== Neurospora crassa cul-1, Cullin 1 [V5IP38] ==

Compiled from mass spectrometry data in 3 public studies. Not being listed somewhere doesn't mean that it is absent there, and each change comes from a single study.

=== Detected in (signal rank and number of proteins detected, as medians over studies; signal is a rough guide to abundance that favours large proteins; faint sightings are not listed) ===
mycelium [no. 380 of 3600 (1 study)]
conidia [no. 460 of 3600 (1 study)]
cultured cells [no. 1100 of 3200 (2 studies, 890 to 1400)]